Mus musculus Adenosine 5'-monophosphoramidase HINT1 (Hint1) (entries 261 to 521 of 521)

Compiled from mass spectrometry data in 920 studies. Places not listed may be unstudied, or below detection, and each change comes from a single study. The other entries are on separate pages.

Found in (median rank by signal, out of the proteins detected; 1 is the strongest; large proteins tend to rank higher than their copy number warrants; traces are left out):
* cardiac endothelial cells [#540 of 2100 (1 study)]
* back skin dermis [#500 of 1900 (1 study)]
* Th2 cells [#980 of 7200 (2 studies, 680 to 1300)]
* pancreatic cancer organoids [#850 of 5100 (1 study)]
* kidney glomerulus [#1100 of 8800 (1 study)]
* TtT/GF cells [#530 of 2000 (1 study)]
* skin [#630 of 2600 (4 studies, 390 to 860)]
* podocytes [#910 of 5500 (2 studies, 840 to 980)]
* splenic CD4+ T cells [#520 of 1700 (1 study)]
* forebrain [#860 of 4700 (2 studies, 170 to 1600)]
* colon epithelial cells [#870 of 4700 (5 studies, 330 to 2200)]
* bone marrow neutrophils [#780 of 3700 (4 studies, 260 to 1300)]
* skin fibroblasts [#930 of 5400 (1 study)]
* hippocampal graft (Homo sapiens with Mus musculus) [#1100 of 7600 (1 study)]
* cortical GFP-negative cells [#820 of 3900 (2 studies, 640 to 990)]
* rod photoreceptors [#420 of 1100 (1 study)]
* late 1-cell embryo [#960 of 5200 (2 studies, 270 to 1600)]
* kidney (Mus musculus with Mouse kidney parvovirus) [#610 of 2100 (1 study)]
* cerebrospinal fluid [#580 of 1800 (5 studies, 340 to 900)]
* thalamus [#980 of 5200 (2 studies, 240 to 1700)]
* gonadal white adipose tissue [#440 of 1000 (1 study)]
* flexor digitorum brevis muscle [#560 of 1700 (1 study)]
* muscle [#830 of 3500 (2 studies, 630 to 1000)]
* fibroblasts [#1100 of 6400 (2 studies, 720 to 1600)]
* reticulocytes [#640 of 2000 (1 study)]
* saliva [#750 of 2700 (1 study)]
* pancreatic ductal adenocarcinoma xenograft (Homo sapiens with Mus musculus) [#760 of 2800 (1 study)]
* B16-F10 cells [#1200 of 7400 (1 study)]
* colon secretory progenitor cells [#490 of 1100 (1 study)]
* tail tendon [#710 of 2300 (1 study)]
* lineage-negative bone marrow cells [#940 of 4000 (1 study)]
* blood plasma [#480 of 1000 (6 studies, 240 to 670)]
* preosteoclasts [#1100 of 5600 (1 study)]
* blood basophils [#930 of 3700 (1 study)]
* T cells [#1100 of 5100 (4 studies, 270 to 3200)]
* ascites [#610 of 1500 (2 studies, 530 to 700)]
* naive CD8+ T cells [#1100 of 4700 (2 studies, 640 to 1600)]
* ileum (Mus musculus with Schistosoma mansoni) [#530 of 1100 (1 study)]
* lung neutrophils [#1000 of 4000 (2 studies, 870 to 1200)]
* activated splenocytes [#1200 of 5000 (1 study)]
* nucleus pulposus [#1100 of 4300 (1 study)]
* diaphragm [#1300 of 6100 (1 study)]
* aortic arch [#760 of 1900 (2 studies, 520 to 1000)]
* synovial fluid [#770 of 2000 (1 study)]
* E0771 cells [#1300 of 6000 (1 study)]
* lacrimal gland [#690 of 1500 (1 study)]
* cortical astrocytes [#1100 of 3900 (2 studies, 390 to 1900)]
* induced regulatory T cells [#1100 of 3800 (1 study)]
* mesangial cells [#1100 of 3500 (1 study)]
* N9 microglia [#1500 of 6300 (1 study)]
* spleen B cells [#1500 of 5900 (2 studies, 790 to 2100)]
* bronchoalveolar lavage fluid [#850 of 1900 (2 studies, 520 to 1200)]
* Hoxb8-FL cells [#1000 of 2600 (1 study)]
* spermatogonia [#1500 of 5900 (2 studies, 390 to 2700)]
* glomerular endothelial cells [#1300 of 4000 (1 study)]
* medial prefrontal cortex [#980 of 2400 (1 study)]
* B cells [#1600 of 6000 (3 studies, 820 to 5000)]
* muscle satellite cells [#1100 of 2700 (1 study)]
* dorsal root ganglion macrophages [#880 of 1900 (1 study)]
* liver-recruited macrophages [#1400 of 4600 (1 study)]
* gastric epithelial cells [#1400 of 4400 (1 study)]
* monocytic MDSCs [#900 of 1900 (1 study)]
* colon epithelium (Mus musculus with Citrobacter rodentium) [#1700 of 6300 (1 study)]
* thoracic aorta [#1900 of 7900 (1 study)]
* B16 cells [#1700 of 5600 (1 study)]
* tenocytes [#1800 of 6200 (1 study)]
* liver endothelial cells [#1500 of 4100 (1 study)]
* lymph node T cells [#2000 of 7000 (1 study)]
* MH22a cells [#1900 of 6300 (1 study)]
* tendon [#1500 of 3600 (1 study)]
* cortical thymic epithelial cells [#1300 of 2900 (1 study)]
* hippocampal slice culture [#1000 of 1700 (1 study)]
* alveolar type 2 cells [#1600 of 3700 (1 study)]
* lymph node fibroblastic reticular cells [#1400 of 2800 (1 study)]
* spinal cord stem cell cultures [#1900 of 4900 (1 study)]
* CLU177 cells [#1800 of 4100 (1 study)]
* muscle-tendon junction [#1600 of 3400 (1 study)]
* LLC cells [#2200 of 5500 (1 study)]
* pulmonary artery smooth muscle cells [#1400 of 2200 (1 study)]
* aortic root [#1500 of 2400 (1 study)]
* lung fibroblasts [#2600 of 7100 (1 study)]
* ML-1 cells [#3600 of 7000 (1 study)]
* embryo head [#3700 of 7400 (1 study)]
* blood myeloid cells [#3900 of 6000 (1 study)]
* mammary xenograft tumor (Homo sapiens with Mus musculus) [#4900 of 8100 (1 study)]

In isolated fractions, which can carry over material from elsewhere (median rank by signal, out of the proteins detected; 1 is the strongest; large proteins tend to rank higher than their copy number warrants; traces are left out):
* cortical neuron neurites, neurites [#54 of 4500 (1 study)]
* kidney, nuclear extract [#68 of 7200 (1 study)]
* cancer-associated fibroblasts, culture medium [#61 of 3400 (1 study)]
* MIN6 cells, culture medium [#37 of 1100 (1 study)]
* iKras PDAC cells, OOPS organic phase [#67 of 2600 (1 study)]
* stem cells, chromatin [#100 of 4300 (1 study)]
* bone marrow, cytoplasm [#140 of 7300 (1 study)]
* MC38 cells, culture medium [#70 of 1800 (1 study)]
* hippocampus, cytosol [#180 of 7800 (1 study)]
* hippocampus, soluble fraction [#79 of 1500 (1 study)]
* cerebral cortex, cytosol [#200 of 8200 (1 study)]
* brain, peptide fraction (molecular weight cut-off filtrate) [#58 of 630 (1 study)]
* small intestinal epithelial cells, cytosol [#170 of 4900 (1 study)]
* cortical neuron soma, soma [#180 of 5800 (1 study)]
* liver, nuclear extract [#220 of 6500 (1 study)]
* skeletal muscle, soluble fraction [#160 of 3100 (1 study)]
* Tm1 cells, culture medium [#88 of 940 (1 study)]
* triceps brachii muscle, soluble fraction [#80 of 720 (1 study)]
* inferior colliculus, synaptosome-enriched P2 fraction [#230 of 4700 (1 study)]
* pancreatic cancer cells, culture medium [#180 of 2800 (1 study)]
* brain microvessels, microvascular fragments [#360 of 9100 (1 study)]
* C2C12 cells, cytoplasm [#340 of 6900 (1 study)]
* bone marrow neutrophils, neutrophil extracellular traps [#280 of 4600 (1 study)]
* bone marrow, membranes [#380 of 8500 (1 study)]
* MIN6 cells, extracellular vesicles [#140 of 1100 (1 study)]
* pancreatic cancer cell lines, culture medium [#120 of 650 (1 study)]
* hepatocytes, culture medium [#170 of 1400 (1 study)]
* Neuro-2a cells, soluble fraction [#160 of 1300 (1 study)]
* liver, cytoplasm [#380 of 6600 (1 study)]
* mesothelial cells, cytosol [#300 of 4200 (1 study)]
* hepatic stellate cells, cytosol [#280 of 3100 (1 study)]
* lung, nuclear extract [#430 of 7400 (1 study)]
* gonadal white adipocytes, culture medium [#420 of 6900 (1 study)]
* cerebral cortex, synaptosomes [#480 of 8100 (1 study)]
* Melan-a cells, culture medium [#160 of 850 (1 study)]
* embryonic stem cells, cytosol [#320 of 3300 (1 study)]
* bone marrow neutrophils, neutrophil extracellular traps (Mus musculus with SFTS virus) [#360 of 4200 (1 study)]
* primary hepatocytes, culture medium [#300 of 2900 (1 study)]
* cortical neurons, axons [#190 of 1100 (1 study)]
* 9091 pancreatic cancer cells, culture medium [#320 of 2700 (1 study)]
* embryonic fibroblasts, culture medium [#290 of 2300 (2 studies, 280 to 300)]
* frontal cortex, synaptosomes [#340 of 3000 (1 study)]
* blood serum, VLDL [#200 of 960 (1 study)]
* liver, membranes [#390 of 3500 (1 study)]
* 4T1 cells, extracellular vesicles [#220 of 1100 (1 study)]
* hippocampus, synaptosomes [#480 of 5000 (3 studies, 380 to 700)]
* fibroblasts, culture medium [#310 of 1900 (2 studies, 150 to 480)]
* RAW264.7 cells, exosomes [#200 of 790 (1 study)]
* RAW264.7 cells, extracellular vesicles [#220 of 930 (1 study)]
* striatum, synaptic membranes [#360 of 2400 (1 study)]
* tail tendon, soluble fraction [#390 of 2600 (1 study)]
* embryonic fibroblasts, cytoplasm [#350 of 2000 (1 study)]
* heart, mitochondria [#370 of 2100 (2 studies, 270 to 470)]
* brain, mitochondria [#450 of 3100 (1 study)]
* synaptosomes [#400 of 2300 (2 studies)]
* brain and spinal cord, myelin [#560 of 4400 (1 study)]
* astrocytes, culture medium [#510 of 3400 (1 study)]
* 8661 pancreatic cancer cells, culture medium [#450 of 2600 (1 study)]
* embryonic stem cells, chromatin [#670 of 5700 (2 studies, 480 to 860)]
* retina photoreceptor segments, photoreceptor segments [#490 of 3000 (1 study)]
* 3T3-J2 fibroblasts, culture medium [#300 of 1100 (1 study)]
* cerebellar neurons, axons [#310 of 1100 (1 study)]
* brain endothelial cells, extracellular vesicles [#660 of 4900 (1 study)]
* retina outer nuclear layer, outer nuclear layer [#540 of 3200 (1 study)]
* heart, membranes [#600 of 3800 (2 studies, 560 to 630)]
* bone marrow-derived macrophages, culture medium [#340 of 1200 (1 study)]
* brain, extracellular vesicles [#410 of 1600 (2 studies, 260 to 560)]
* brain endothelial cells, culture medium [#460 of 2000 (1 study)]
* cerebral cortex, synaptoneurosomes [#510 of 2300 (1 study)]
* brain, membranes [#550 of 2300 (2 studies, 190 to 900)]
* cortical cultures, culture medium (Mus musculus with Human alphaherpesvirus 1) [#590 of 2600 (1 study)]
* brain, synaptoneurosomes [#780 of 4300 (1 study)]
* cortical cultures, culture medium [#600 of 2500 (1 study)]
* iKras PDAC cells, RNA-bound proteins (OOPS interface) [#560 of 2200 (1 study)]
* MH-S cells, extracellular vesicles [#820 of 4300 (1 study)]
* T-cell blasts, T-cell immunological synaptosomes [#760 of 3300 (1 study)]
* liver, extracellular matrix [#700 of 2800 (1 study)]
* liver, post-nuclear supernatant [#820 of 3800 (1 study)]
* T-cell blasts, exosomes [#760 of 3100 (1 study)]
* early differentiated embryonic stem cells, chromatin [#880 of 4200 (1 study)]
* hippocampus, P2 membrane fraction [#740 of 2900 (1 study)]
* striatum, synaptosomes [#1200 of 7800 (1 study)]
* E0771 LM2 cells, plasma membrane [#840 of 3300 (1 study)]
* brain, synaptic vesicles [#840 of 3100 (1 study)]
* primary myoblasts, cytoplasm [#1100 of 3800 (1 study)]
* epiblast stem cells, chromatin [#1100 of 4000 (1 study)]
* embryonic stem cells, nucleus [#1400 of 5400 (2 studies, 930 to 1900)]

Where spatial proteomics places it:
* cytosol [E14TG2a cells, RAW264.7 cells]

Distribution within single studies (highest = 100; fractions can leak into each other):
* thymus 100, spleen 53, kidney 49, lung 30
* late 2-cell embryo 100, 4-cell embryo 88, late 1-cell embryo 87, morula 82, down to blastocyst 39
* BV-2 cells 100, cultured microglia 48, microglia 43
* skeletal muscle 100, kidney 75, heart 69, large intestine 52, down to spleen 17
* sciatic nerve 100, dorsal spinal cord 66, dorsal root ganglion 38, paw skin 24
* fractions of neural stem cells: cytosol 100, whole 51, nucleus 3
* fractions of 4T1 cells: large extracellular vesicles 100, small extracellular vesicles 79, 2800 g pellet 66, blebbisomes 61, down to motile vesicles 43

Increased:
* trametinib plus nintedanib (3 days) vs untreated [secreted proteins in concentrated culture supernatant of mouse 9091 pancreatic cancer cells]: 1.7x (n=3)
* activated vs naive [primary B cells from mouse lymph nodes]: 2.3x (n=3)
* anti-CD40 (40 h) vs naive [B cells purified from lymph nodes of adult C57BL/6 mice]: 1.6x (n=3)
* anti-IgM (40 h) vs naive [B cells purified from lymph nodes of adult C57BL/6 mice]: 1.6x (n=3)
* anti-IgM + anti-CD40 (40 h) vs naive [B cells purified from lymph nodes of adult C57BL/6 mice]: 1.6x (n=3)
* anti-IgM + anti-CD40 + IL-4 (40 h) vs naive [B cells purified from lymph nodes of adult C57BL/6 mice]: 1.6x (n=3)
* leukemia with heterozygous mutant IL7R vs control pro/pre-B cells [sorted CD45-intermediate B220-intermediate IgM-negative pro- and pre-B cell precursors from bone marrow of mice]: 1.7x (n=3)
* DSS colitis day 80 vs healthy [decellularized extracellular matrix of colon from mice]: 4.9x (n=5)
* day 3 vs day 0 of reprogramming, CYLD-deficient [mouse embryonic fibroblasts and early iPSC colonies during reprogramming with Yamanaka factors]: 1.6x (n=3)
* 48 h of epiblast-like cell induction vs untreated [mouse embryonic stem cells (E14TG2a) differentiated towards epiblast-like cells]: 1.7x (n=4)
* medium from Atg7 knockout adipocytes vs medium from wild type adipocytes, both on high-fat diet [medium conditioned for 24 h by gonadal white adipose tissue adipocytes from high-fat-diet-fed mice]: 2.6x (n=4)
* Pam3CSK4 (100 ng/mL, 6 h) vs untreated [immortalized bone-marrow-derived macrophages from mice]: 1.6x (n=3)
* Pam3CSK4 priming then transfected Kdo2-lipid A vs untreated [immortalized bone-marrow-derived macrophages from mice]: 1.6x (n=3)
* high-fat diet-induced obesity vs chow-fed control [inguinal white adipose tissue of adult male C57BL/6J mice]: 1.9x (n=5)
* differentiated enterocyte-like state (Wnt inhibition with IWP-2) vs crypt-like state (Wnt stimulation with CHIR99021) [mini-gut organoids grown from mouse Lgr5+ intestinal stem cells in Matrigel]: 1.5x (n=3)
* differentiated (Wnt inhibition, IWP-2) vs crypt-like (Wnt stimulation, CHIR99021) [mini-gut organoids grown in Matrigel from mouse Lgr5+ intestinal stem cells]: 1.5x (n=3)
* 4 weeks vs 1 week of age [kidney of C57BL/6J mice]: 1.6x (n=10)
* postnatal day 30 vs postnatal day 1, wild type [whole lenses of postnatal day 30 C57BL/6J mice vs whole lenses of postnatal day 1 C57BL/6J mice]: 1.4x (n=3)
* hepatocyte-specific Atg7 knockout vs control [cytoplasmic fraction of livers from 3-month-old C57BL/6 mice]: 1.6x
* low arginine vs normal arginine medium, both with GCN2iB [mouse MBEC4 brain microvascular endothelial cells]: 1.5x (n=3)
* day 21 vs day 7 of osteogenic differentiation [matrix vesicles isolated from extracellular matrix of MC3T3-E1 mouse osteoblast cultures]: 1.9x (n=3)
* IFN-γ activation vs resting [phagosomes isolated from RAW264.7 mouse macrophages]: 3.1x (n=3)
* LPS (24 h) vs untreated [serum-free culture medium (secretome) of mouse RAW 264.7 macrophage cells]: 9.8x (n=3)
* rd10 retinal degeneration vs wild type [retinas of young adult C57BL/6J mice raised in the dark until P28 then in cyclic light]: 2.1x (n=6)
* round spermatids vs late diplotene spermatocytes [sorted male germ cells from mouse testis]: 1.6x (n=3)
* anti-IL-17RA antibody vs vehicle gel, both with imiquimod [back skin of adult mice]: 1.7x (n=6)
* smooth muscle-specific LRP1 knockout vs wild type [superior mesenteric artery of 14-week-old mice]: 1.9x (n=4)

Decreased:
* high-fat diet vs regular chow diet, 6 months [aorta of Ldlr-deficient mice]: 1.9x (n=4)
* voluntary wheel running vs sedentary, female mice at ZT16 [biceps femoris muscle of young mice]: 1.6x (n=3)
* blastocyst vs full-grown oocyte [blastocysts from C57BL/6J female x PWK/PhJ male mice, cultured in vitro from 8-cell embryos vs full-grown oocytes of C57BL/6J female mice]: 1.8x (n=2)
* LPS (48 h) vs unchallenged, wild type mice [bronchoalveolar lavage fluid of mice]: 2.2x
* LPS (48 h) vs unchallenged, mannose receptor knockout mice [bronchoalveolar lavage fluid of mice]: 4.1x
* CD3/CD28 activation for 48 h vs non-stimulated, empty vector [primary CD4+ T cells from mice transduced with an empty vector]: 1.5x (n=4)
* neonatal vs normal-hearing adult [cochleae of male BALB/c mice vs cochleae of adult male BALB/c mice]: 1.6x (n=3)
* wild-type C. rodentium-attached cells (6 dpi) vs uninfected [EpCAM+ colonic epithelial cells sorted from distal colon of C57BL/6 mice]: 4.4x (n=3)
* CRM12 C. rodentium-attached cells (6 dpi) vs uninfected [EpCAM+ colonic epithelial cells sorted from distal colon of C57BL/6 mice]: 3.5x (n=3)
* C. rodentium-attached vs non-attached cells, wild-type infection at 6 dpi [EpCAM+ colonic epithelial cells sorted from distal colon of C57BL/6 mice]: 1.7x (n=3)
* C. rodentium-attached vs non-attached cells, CRM12 infection at 6 dpi [EpCAM+ colonic epithelial cells sorted from distal colon of C57BL/6 mice]: 1.7x (n=3)
* CYLD-deficient vs wild-type, day 3 of reprogramming [mouse embryonic fibroblasts and early iPSC colonies during reprogramming with Yamanaka factors]: 3x (n=3)
* CYLD-deficient vs wild-type, day 4 of reprogramming [mouse embryonic fibroblasts and early iPSC colonies during reprogramming with Yamanaka factors]: 2.5x (n=3)
* 8 weeks high-fat diet vs 8 weeks regular chow [epididymal visceral white adipose tissue of mice]: 4.5x (n=5)
* cardiac-specific Cox10 knockout vs wild type [heart of young mice]: 1.4x (n=5)
* day 4 neutrophils vs day 0 progenitors, control cells [neutrophils differentiated from mouse Hoxb8 cells for 4 days vs mouse Hoxb8 cell-derived progenitors, before differentiation]: 1.6x (n=3)
* wild-type Citrobacter rodentium infection vs uninfected [intestinal epithelial cells isolated from the colon of mice]: 1.6x (n=2)
* unilateral ureteral obstruction vs sham operation [kidney of adult mice]: 1.7x (n=5)
* high-fat diet steatosis vs control diet [extracellular vesicles secreted from mouse liver]: 3x (n=10)
* osmotic stress (sucrose 450 mosm/L, 24 h) vs control medium, both mock transfected [mouse embryonic fibroblast (MEF) cells]: 2.3x (n=5)
* osmotic stress (sucrose 450 mosm/L, 24 h) vs control medium, both Bpgm knockdown [mouse embryonic fibroblast (MEF) cells]: 2.5x (n=5)
* postnatal day 5 vs day 2 [oocytes isolated from mouse ovaries]: 1.6x (n=6)
* Pkp2 conditional knockout vs control [right ventricle of mice]: 1.4x (n=5)
* zygotene vs leptotene spermatocytes [sorted male germ cells from mouse testis]: 2.4x (n=3)
* early diplotene vs late pachytene spermatocytes [sorted male germ cells from mouse testis]: 1.5x (n=3)
* fluvastatin pre-treatment vs none, both LPS + IL-4 in cholesterol-free medium [splenic B cells from adult C57BL/6J mice]: 1.7x (n=4)

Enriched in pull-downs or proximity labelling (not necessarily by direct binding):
* anti-Menin pull-down vs control IgG pull-down [cerebral cortex of E18.5 mouse embryos]: quantified only in Menin IP (n=2)
* APEX2-CDK3 proximity labeling vs control AAV [biotin-phenol proximity-labeled streptavidin pull-downs from AAV-infected primary mouse cortical neurons]: 4.2x (n=3)
* Advillin-Cre TurboID vs Cre-negative control, both given biotin water [streptavidin pull-downs from L3-L5 dorsal root ganglia of adult mice fed biotin water]: quantified only in TurboID neurons (n=8)
* anti-GR pull-down vs IgG pull-down, in wild-type cells [anti-GR ChIP pull-downs from mouse embryonic fibroblasts]: quantified only in wild-type GR (n=3)
* anti-ARGLU1 pull-down vs IgG, both vehicle-treated [RIME antibody pull-downs from mouse Neuro-2a cells]: 9x (n=2)
* APEX2-CCNF biotinylation with biotin-phenol vs without biotin-phenol [streptavidin pull-downs from mouse N2a cells stably expressing myc-APEX2-CCNF]: quantified only in with biotin-phenol (n=3)

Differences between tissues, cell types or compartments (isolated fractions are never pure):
* MoVes vs small EVs [extracellular vesicles from mouse 4T1 breast cancer cells]: 1.7x lower (n=3)
* MoVes vs large EVs [extracellular vesicles from mouse 4T1 breast cancer cells]: 2.7x lower (n=3)
* pericentric heterochromatin vs whole nuclei, brain [Mus musculus brain]: quantified only in brain nuclei (n=3)
* brain capillary fraction vs whole brain lysate [Mus musculus]: 6.7x lower (n=4)
* isolated brain endothelial cells vs full brain tissue [Mus musculus]: 2.7x lower (n=4)
* dorsal spinal cord vs dorsal root ganglia [Mus musculus]: 1.8x higher (n=6)
* BFP-positive vs reporter-negative cells [FACS-sorted cells from mouse embryonic stem cell-derived gastruloids]: 2.1x higher (n=3)
* GFP-positive vs reporter-negative cells [FACS-sorted cells from mouse embryonic stem cell-derived gastruloids]: 1.7x higher (n=3)
* hippocampus vs cerebral cortex [Mus musculus]: 1.5x higher (n=16)
* kidney vs liver, ZT4 [Mus musculus nuclear extract]: 2.7x higher (n=3)
* kidney vs liver, ZT7 [Mus musculus nuclear extract]: 1.6x higher (n=3)
* lung vs kidney [Mus musculus]: 1.9x lower (n=3)
* lung vs liver, ZT7 [Mus musculus nuclear extract]: 2.2x lower (n=3)
* lung vs liver, ZT10 [Mus musculus nuclear extract]: 3.7x lower (n=3)
* nucleus vs whole cell input [mouse neural stem cells]: 18x lower (n=4)
* nucleus vs cytosol [mouse neural stem cells]: 37x lower (n=4)
* pDC vs cDC1 [Mus musculus]: 3.8x lower (n=4)
* pDC vs cDC2 [Mus musculus]: 5.5x higher (n=4)
* podocytes vs endothelial cells [Mus musculus]: 1.6x higher (n=5)
* epithelial cell-enriched fraction vs whole jejunum tissue [Mus musculus]: 1.8x lower (n=9)

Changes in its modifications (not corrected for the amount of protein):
* S72 phosphorylation (P70349): dexamethasone vs untreated, both insulin-stimulated [mouse 3T3-L1 adipocytes differentiated in culture]: 2x higher (n=4)
* S72 phosphorylation (P70349): dexamethasone vs untreated, both unstimulated [mouse 3T3-L1 adipocytes differentiated in culture]: 3.1x higher (n=4)